# Mus musculus Sema4d – Semaphorin-4D

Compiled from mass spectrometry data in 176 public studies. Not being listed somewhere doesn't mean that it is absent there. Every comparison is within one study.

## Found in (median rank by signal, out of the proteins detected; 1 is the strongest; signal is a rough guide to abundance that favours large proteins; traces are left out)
cortico-hippocampal neurons  rank 310 of 3800 (1 study)
mast cells  rank 860 of 6600 (1 study)
activated splenocytes  rank 940 of 5000 (1 study)
cytotoxic T cells  rank 1200 of 6600 (5 studies, 780 to 1400)
naive CD4+ T cells  rank 960 of 4200 (2 studies, 740 to 1200)
Th2 cells  rank 1500 of 7200 (2 studies, 1000 to 2000)
T-cell blasts  rank 1200 of 4100 (1 study)
induced regulatory T cells  rank 1200 of 3800 (1 study)
lymph node T cells  rank 1600 of 7000 (1 study)
natural killer cells  rank 1300 of 4600 (2 studies, 1300 to 1400)
bronchoalveolar lavage fluid  rank 680 of 1100 (1 study)
T cells  rank 1800 of 6100 (3 studies, 1700 to 2200)
thalamus  rank 2200 of 8800 (1 study)
CD8+ T cells  rank 2000 of 6500 (14 studies, middle half 1700 to 2600)
Hoxb8-derived macrophages  rank 1800 of 4300 (1 study)
spinal cord macrophages  rank 2600 of 8400 (1 study)
naive CD8+ T cells  rank 1900 of 4700 (2 studies, 1400 to 2500)
prefrontal cortex  rank 2300 of 6300 (2 studies, 1800 to 2700)
CD4+ T cells  rank 2500 of 7100 (7 studies, 1700 to 3900)
cortex  rank 2400 of 6700 (1 study)
Th17 cells  rank 2300 of 6000 (1 study)
bone marrow neutrophils  rank 2000 of 4200 (1 study)
thymus  rank 2900 of 7800 (3 studies, 1700 to 3800)
lung neutrophils  rank 2200 of 4200 (1 study)
γδT17 cells  rank 2600 of 6100 (1 study)
B cells  rank 2800 of 6800 (2 studies, 2300 to 3200)
primary neurons  rank 3300 of 9200 (1 study)
bone marrow-derived macrophages  rank 3000 of 7100 (4 studies, 1100 to 4200)
cerebral cortex  rank 3000 of 6700 (6 studies, 2000 to 4100)
activated CD4+ T cells  rank 2500 of 4600 (2 studies, 2000 to 3000)
brain  rank 2900 of 6300 (22 studies, middle half 2500 to 3800)
kidney  rank 2900 of 5900 (16 studies, middle half 2500 to 3400)
cerebellum  rank 3100 of 6700 (4 studies, 1900 to 4500)
striatum  rank 3200 of 6700 (4 studies, 2100 to 3800)
immortalized bone marrow-derived macrophages  rank 2800 of 5100 (1 study)
marginal zone B cells  rank 2800 of 4900 (1 study)
splenic marginal zone B cells  rank 2800 of 4900 (1 study)
Ba/F3 cells  rank 3000 of 5300 (2 studies, 2900 to 3000)
hippocampus  rank 3000 of 5200 (15 studies, middle half 2600 to 3800)
mini-oocytes  rank 3200 of 6000 (1 study)
retina  rank 3600 of 7500 (2 studies, 3300 to 3900)
MutuDC cells  rank 3400 of 6400 (1 study)
corpus callosum  rank 3100 of 5100 (2 studies, 2700 to 3500)
hippocampal neurons  rank 4000 of 8000 (1 study)
femur  rank 3500 of 6200 (1 study)
hypothalamus  rank 3600 of 6300 (5 studies, 2200 to 4600)
small intestine  rank 3800 of 6900 (1 study)
IMG microglial cells  rank 4000 of 7700 (2 studies, 3200 to 4900)
blood myeloid cells  rank 3600 of 6000 (1 study)
preosteoclasts  rank 3400 of 5600 (1 study)
pelvis  rank 3600 of 6100 (1 study)
embryonic stem cells  rank 3600 of 6000 (2 studies, 2300 to 4900)
blood progenitor cells  rank 4200 of 8300 (1 study)
activated B cells  rank 4200 of 7800 (2 studies, 3700 to 4700)
microglia  rank 4100 of 7400 (3 studies, 3600 to 5800)
AML cells  rank 3600 of 5600 (1 study)
cortical neurons  rank 4500 of 8600 (1 study)
kidney tubules  rank 3800 of 6100 (2 studies, 3600 to 3900)
nucleus accumbens  rank 3600 of 5400 (1 study)
colon epithelium (Mus musculus with Citrobacter rodentium)  rank 4200 of 6300 (1 study)
spleen  rank 4800 of 8100 (7 studies, 1700 to 5900)
forearm bone  rank 4300 of 6400 (1 study)
bone marrow inflammatory monocytes  rank 4400 of 6700 (1 study)
podocytes  rank 4900 of 7400 (1 study)
lung  rank 6700 of 9700 (1 study)

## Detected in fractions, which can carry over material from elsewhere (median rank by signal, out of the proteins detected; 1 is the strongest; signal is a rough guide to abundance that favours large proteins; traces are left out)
M1 myeloid leukemia cells, cell surface  rank 37 of 800 (1 study)
embryonic stem cells, cell surface  rank 79 of 1000 (1 study)
induced regulatory T cells, cell surface  rank 130 of 2400 (1 study)
B16-F1 cells, extracellular vesicles  rank 110 of 1500 (1 study)
B16-F1R2 cells, extracellular vesicles  rank 180 of 1500 (1 study)
T-cell blasts, T-cell immunological synaptosomes  rank 300 of 3300 (1 study)
cytotoxic T cells, culture medium  rank 270 of 1000 (1 study)
T-cell blasts, exosomes  rank 580 of 3100 (1 study)
cytotoxic T cells, extracellular vesicles  rank 420 of 1500 (1 study)
hippocampus, synaptic membranes  rank 610 of 2900 (1 study)
B16-F10 cells, extracellular vesicles  rank 440 of 1500 (1 study)
brain, membranes  rank 1000 of 4300 (2 studies, 860 to 1200)
bone marrow, membranes  rank 1600 of 8500 (1 study)
cerebral cortex, synaptoneurosomes  rank 2300 of 8600 (1 study)

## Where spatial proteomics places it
plasma membrane  cortical neurons, primary neurons

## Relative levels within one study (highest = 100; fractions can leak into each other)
kidney 100, brain 73, liver 22
kidney 100, brain 91, liver 40
dorsal spinal cord 100, sciatic nerve 21, dorsal root ganglion 12

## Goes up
cytoplasmic fraction of bone marrow cells from INR leukemic mice co-cultured with bone marrow endothelial cells | Compound 27 Elovl1 inhibitor (5 days) vs vehicle | 2.2x (n=3)
neutrophils differentiated from mouse Hoxb8 cells for 4 days vs mouse Hoxb8 cell-derived progenitors, before differentiation | day 4 neutrophils vs day 0 progenitors, control cells | quantified only in d4 control (n=3)
kidney of C57BL/6J mice | 4 weeks vs 1 week of age | 1.8x (n=10)
macrophages differentiated in culture from mouse Hoxb8 progenitors with M-CSF | poly(I:C) (10 µg/ml, 24 h) vs untrained | 3.4x (n=4)
cultured primary mouse mast cells | IgE and IL-4 vs untreated | 1.5x (n=4)
cultured primary mouse mast cells | IgE, IL-4 and IL-33 vs untreated | 1.6x (n=4)
MutuDC dendritic cell line from mouse | bafilomycin A1 vs mock | 2.7x (n=3)
preosteoclasts derived from mouse bone marrow cells cultured with M-CSF | RANKL vs no RANKL, both with M-CSF and arginine | 2.2x (n=4)
serum-free conditioned medium of mouse RAW264.7 macrophage cells | DMXAA (4 h) vs DMSO | 4x (n=3)
phagosomes isolated from RAW264.7 mouse macrophages | IFN-γ activation vs resting | 7.7x (n=3)
spleen of C57BL/6J mice | 4 weeks vs 1 week of age | 1.6x (n=10)

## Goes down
secreted proteins in concentrated culture supernatant of mouse 9091 pancreatic cancer cells | trametinib plus nintedanib (3 days) vs untreated | quantified only in 9091 control (n=3)
secreted proteins in concentrated culture supernatant of mouse 9091 pancreatic cancer cells | trametinib plus nintedanib (7 days) vs untreated | quantified only in 9091 control (n=3)
primary B cells from mouse lymph nodes | activated vs naive | 5.3x (n=3)
CD19+ B cells sorted from lymph nodes of adult C57BL/6 mice | LPS and IL-4 (24 h) vs naive | 2.1x (n=3)
B cells purified from lymph nodes of adult C57BL/6 mice | anti-CD40 (40 h) vs naive | 1.8x (n=3)
B cells purified from lymph nodes of adult C57BL/6 mice | anti-CD40 + IL-4 (40 h) vs naive | 1.8x (n=3)
B cells purified from lymph nodes of adult C57BL/6 mice | anti-IgM (40 h) vs naive | 3.8x (n=3)
B cells purified from lymph nodes of adult C57BL/6 mice | anti-IgM + anti-CD40 (40 h) vs naive | 4.8x (n=3); this study has 2 more such comparisons
bone marrow-derived macrophages differentiated in vitro with M-CSF from C57BL/6J mice | LPS plus dexamethasone vs LPS alone (24 h) | 1.9x (n=4)
primary CD4+ T cells from mice transduced with an empty vector | CD3/CD28 activation for 24 h vs non-stimulated, empty vector | 2.2x (n=4)
primary CD4+ T cells from mice transduced with an empty vector | CD3/CD28 activation for 48 h vs non-stimulated, empty vector | 1.6x (n=4)
in vitro activated cytotoxic T lymphocytes from mouse, maintained in IL-2 | 4.5 h anti-CD3 restimulation vs IL-2 only, wild type | 1.9x (n=4)
in vitro activated cytotoxic T lymphocytes from mouse, maintained in IL-2 | 4.5 h anti-CD3 restimulation vs IL-2 only, Usp30 knockout | 2.3x (n=4)
mouse cytotoxic T lymphocytes (CD8+ effector T cells) expanded in culture | anti-CD3 restimulation (4.5 h) vs IL-2 maintained unstimulated, both untreated | 2.7x (n=4)
immortalized adult-derived mouse microglial (IMG) cells | interleukin-4 (24 h) vs untreated, in wild type cells | 2x (n=3)
immortalized adult-derived mouse microglial (IMG) cells | interleukin-4 (24 h) vs untreated, in Kdm5b knockout cells | 1.8x (n=3)
MutuDC dendritic cell line from mouse | CpG vs mock | 3.1x (n=3)
mouse RAW264.7 macrophage cell line | IFN-γ and LPS (24 h) vs untreated | 6x (n=3, technical repeats)
subcutaneous white adipose tissue of male C57BL/6J mice | cold (5 °C) vs thermoneutral (30 °C), 3 weeks | 2x (n=5)

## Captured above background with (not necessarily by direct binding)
cerebellum homogenates of 5-week-old mice | photosensitizer compound 2 vs control compound | 3.1x (n=3)
primary hippocampal neurons from wild-type neonatal mice cultured to DIV12, biotinylated by antibody-guided proximity labeling | anti-IgLON5 antibody-induced IgLON5 cluster proximity labeling vs control IgG labeling | 2.4x (n=4)
streptavidin pull-downs of APEX2-biotinylated proteins from the striatum of adult mice with Anxa1-Cre-targeted dopamine axons | Anxa1-Cre APEX2 pull-down vs Cre-negative control, Lrrk2 G2019S vehicle | quantified only in G2019S vehicle (n=3)

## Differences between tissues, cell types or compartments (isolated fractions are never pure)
Mus musculus synaptic membranes | cerebellum vs hippocampus, males | 3.2x lower (n=4)
Mus musculus | dorsal spinal cord vs dorsal root ganglia | 8.7x higher (n=6)
Mus musculus nuclear extract | kidney vs liver, ZT10 | quantified only in Kidney ZT10 (n=3)
Mus musculus | liver vs brain | 3.3x lower (n=2)
Mus musculus | liver vs brain | 2.3x lower (n=2)
Mus musculus T-cell blasts | TIS vs parental cell lysate | 9.9x higher (n=3)
Mus musculus T-cell blasts | exosomes vs parental cell lysate | 6x higher (n=3)
Mus musculus T-cell blasts | TIS vs parental cell lysate | 27x higher (n=3)
Mus musculus T-cell blasts | exosomes vs parental cell lysate | 5.7x higher (n=3)

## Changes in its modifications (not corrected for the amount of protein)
S797 phosphorylation (O09126): hippocampus of adult male C57BL/6N mice | pilocarpine-induced status epilepticus vs mock treatment, both 4 h after, diazepam given to both | 1.6x higher (n=4)
S856 phosphorylation (O09126): mouse Ba/F3 pro-B cells expressing JAK2 | JAK2 V617F vs wild-type JAK2, both untreated | quantified only in WT untreated (n=4)
T652 O-GalNAc glycosylation (O09126): submandibular gland of six-month-old male mice | Galnt3 knockout vs wild type | 2x lower (n=2)